Mus musculus Limbic system-associated membrane protein (Lsamp)

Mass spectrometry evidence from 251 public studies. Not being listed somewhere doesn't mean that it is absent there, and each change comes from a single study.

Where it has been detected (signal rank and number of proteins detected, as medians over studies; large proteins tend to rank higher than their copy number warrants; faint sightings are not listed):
• cerebrospinal fluid; #78 of 900 (8 studies, middle half 68 to 91)
• dentate gyrus; #210 of 3800 (2 studies, 150 to 280)
• hypothalamus; #230 of 3900 (9 studies, middle half 140 to 330)
• frontal cortex; #260 of 4200 (3 studies, 110 to 750)
• brainstem; #290 of 5000 (2 studies, 200 to 380)
• hippocampal neurons; #370 of 7300 (2 studies, 200 to 540)
• striatum; #330 of 4700 (11 studies, middle half 280 to 450)
• prefrontal cortex; #370 of 5600 (4 studies, 280 to 440)
• hippocampus; #340 of 4100 (47 studies, middle half 260 to 540)
• cerebral cortex; #380 of 4500 (15 studies, middle half 270 to 460)
• primary neurons; #420 of 5000 (2 studies, 270 to 570)
• medial prefrontal cortex; #300 of 2400 (1 study)
• brain; #430 of 4400 (45 studies, middle half 300 to 620)
• hippocampal CA pyramidal cell layer; #440 of 3800 (1 study)
• ventral tegmental area; #410 of 3200 (1 study)
• dentate gyrus granule cell layer; #440 of 3700 (1 study)
• thalamus; #530 of 5200 (2 studies, 430 to 630)
• cerebellum; #450 of 3500 (12 studies, middle half 350 to 750)
• circle of Willis; #490 of 4000 (1 study)
• cortex; #450 of 3400 (4 studies, 360 to 1600)
• motor cortex; #360 of 2100 (1 study)
• neural retina; #650 of 6200 (2 studies, 540 to 750)
• cortical neurons; #570 of 4700 (7 studies, 320 to 1200)
• spinal cord; #480 of 3300 (6 studies, 250 to 2100)
• nucleus accumbens; #350 of 1700 (4 studies, 310 to 1200)
• medial forebrain bundle; #350 of 1500 (1 study)
• olfactory bulb; #630 of 3600 (3 studies, 520 to 1900)
• caudate putamen; #410 of 1500 (1 study)
• cultured hippocampal neurons; #720 of 4400 (1 study)
• mixed forebrain culture; #630 of 3300 (1 study)
• retina; #670 of 3800 (14 studies, middle half 450 to 1100)
• corpus callosum; #860 of 5100 (2 studies, 440 to 1300)
• ventral mesencephalon; #480 of 1500 (1 study)
• suprachiasmatic nucleus; #650 of 1500 (1 study)
• dorsal root ganglion; #1700 of 7900 (3 studies, 720 to 1700)
• cortico-hippocampal neurons; #1300 of 3800 (1 study)
• astrocytes; #1800 of 6200 (1 study)
• superior mesenteric artery; #1100 of 2400 (1 study)
• midbrain; #1700 of 5100 (1 study)
• blood myeloid cells; #1800 of 6000 (1 study)
• Purkinje cells; #1200 of 2600 (1 study)
• lens fiber cells; #1200 of 2300 (1 study)
• lens; #1500 of 3100 (2 studies, 1100 to 1900)
• hippocampal slice culture; #1200 of 1800 (1 study)
• aorta; #2200 of 4800 (1 study)
• sciatic nerve; #3000 of 6700 (4 studies, 2600 to 3400)
• cortical cultures; #2300 of 4200 (1 study)
• forebrain; #2500 of 4700 (2 studies, 340 to 4700)
• spinal cord stem cell cultures; #2700 of 4900 (1 study)
• paw skin; #3400 of 6900 (2 studies, 3200 to 3500)
• hippocampal graft (Homo sapiens with Mus musculus); #3700 of 7600 (1 study)
• embryonic cerebral cortex; #3400 of 6200 (2 studies, 3300 to 3600)
• neural stem cells; #3600 of 6500 (2 studies, 1400 to 5800)
• thoracic aorta; #4100 of 7900 (1 study)

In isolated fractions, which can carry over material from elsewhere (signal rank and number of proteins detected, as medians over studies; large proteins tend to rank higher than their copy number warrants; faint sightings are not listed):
• hippocampus, synaptic membranes; #100 of 2900 (1 study)
• inferior colliculus, synaptosome-enriched P2 fraction; #160 of 4700 (1 study)
• prefrontal cortex, synaptic membranes; #130 of 3100 (1 study)
• cerebellum, synaptic membranes; #140 of 3000 (1 study)
• cerebral cortex, synaptosomes; #220 of 6400 (2 studies, 200 to 240)
• brain and spinal cord, myelin; #190 of 4400 (1 study)
• hippocampus, synaptosomes; #200 of 3900 (6 studies, 66 to 590)
• cerebral cortex, cytosol; #290 of 8200 (1 study)
• brain, synaptoneurosomes; #240 of 4300 (1 study)
• hippocampus, cytosol; #330 of 7800 (1 study)
• cortical neuron neurites, neurites; #250 of 4500 (1 study)
• striatum, synaptosomes; #330 of 7800 (1 study)
• brain, synaptic vesicles; #210 of 3100 (1 study)
• brain, myelin; #140 of 1300 (2 studies, 130 to 150)
• cortical neurons, axons; #140 of 1100 (1 study)
• hippocampus, autophagic vesicles; #170 of 1800 (1 study)
• cerebrospinal fluid, depleted of abundant proteins; #59 of 220 (1 study)
• retina, membranes; #210 of 2600 (2 studies, 180 to 240)
• striatum synaptosomes, synaptosomes; #220 of 2500 (1 study)
• hippocampus, P2 membrane fraction; #240 of 2900 (1 study)
• brain, extracellular vesicles; #190 of 1700 (4 studies, 99 to 700)
• striatum, synaptic membranes; #240 of 2700 (2 studies, 210 to 280)
• brain, membranes; #300 of 3900 (3 studies, 240 to 370)
• forebrain, integral membranes; #220 of 1900 (1 study)
• cerebral cortex, synaptic fraction; #210 of 1700 (1 study)
• cerebral cortex, synaptoneurosomes; #380 of 5500 (2 studies, 320 to 440)
• spinal cord, insoluble fraction; #330 of 3800 (1 study)
• brain, synaptosomes; #240 of 1800 (1 study)
• cerebellar neurons, axons; #190 of 1100 (1 study)
• synaptosomes; #280 of 2300 (2 studies, 260 to 290)
• cortical neuron soma, soma; #500 of 5800 (1 study)
• brain, mitochondria; #340 of 2700 (2 studies, 330 to 360)
• frontal cortex, synaptosomes; #380 of 3100 (1 study)
• hippocampus, FACS-sorted mossy fiber synaptosomes; #340 of 2400 (1 study)
• cerebral cortex, synaptic membranes; #290 of 1100 (1 study)
• brain microvessels, microvascular fragments; #1600 of 9100 (1 study)

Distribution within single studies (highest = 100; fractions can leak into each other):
• brain 100, liver 9, kidney 8
• brain 100, liver 14, kidney 14
• brain 100, large intestine 3, stomach 3
• dorsal spinal cord 100, dorsal root ganglion 29, paw skin 4, sciatic nerve 4
• fractions of neural stem cells: nucleus 100, whole 29, cytosol 25
• septum 100, tectum 99, striatum 94, frontal cortex 91, down to olfactory bulb 43

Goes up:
• 4 weeks vs 1 week of age — brain of C57BL/6J mice — 1.7× (n=9)
• 4 weeks vs 1 week of age — kidney of C57BL/6J mice — quantified only in 4 weeks (n=10)
• postnatal day 1 vs embryonic day 15.5, wild type — whole lenses of postnatal day 1 C57BL/6J mice vs whole lenses of embryonic day 15.5 C57BL/6J mice — 1.5× (n=3)
• P0 vs E17 — neocortex lysate of CD-1 mice — 2.8× (n=3)
• E17 vs E15.5 — polysome fraction from neocortex of CD-1 mice — 3.4× (n=3)

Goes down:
• 18 months vs 3 months of age, A30P transgenic — cerebrospinal fluid of mice — 1.5× (n=6)
• cyclopiazonic acid (36 h) vs untreated — cranial motor neurons induced from mouse embryonic stem cells — 1.6× (n=2)
• heterozygous Chchd10 mutant knock-in vs wild type — heart tissue of mice — 1.4× (n=4)
• K6W-Ub transgenic vs wild type, at postnatal day 1 — whole lenses of postnatal day 1 C57BL/6J mice — 1.7× (n=3)
• 14-week-old vs 4-week-old females — paw skin (dermis and epidermis) of C57BL/6J mice — 1.6× (n=4)
• spared nerve injury vs sham surgery, 14 days after — sciatic nerve of 4-week-old female mice — 1.8× (n=5)
• spared nerve injury vs sham surgery, 14 days after — sciatic nerve of 4-week-old male mice — 1.6× (n=6)
• smooth muscle-specific LRP1 knockout vs wild type — superior mesenteric artery of 14-week-old mice — quantified only in wild type (n=4)

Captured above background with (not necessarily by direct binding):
• anti-IgLON5 antibody-induced IgLON5 cluster proximity labeling vs control IgG labeling — primary hippocampal neurons from wild-type neonatal mice cultured to DIV12, biotinylated by antibody-guided proximity labeling — 19× (n=4)

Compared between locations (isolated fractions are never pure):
• brain capillary fraction vs whole brain lysate — Mus musculus — 12× lower (n=4)
• isolated brain endothelial cells vs full brain tissue — Mus musculus — 44× lower (n=4)
• cerebellum vs frontal cortex — Mus musculus — 1.5× lower (n=8)
• dorsal spinal cord vs dorsal root ganglia — Mus musculus — 3.5× higher (n=6)
• kidney vs brain — Mus musculus — 12× lower (n=2)
• kidney vs brain — Mus musculus — 7.1× lower (n=2)
• liver vs brain — Mus musculus — 11× lower (n=2)
• liver vs brain — Mus musculus — 7× lower (n=2)
• outer nuclear layer vs photoreceptor segments, in control mice — Mus musculus — 5.5× higher (n=6)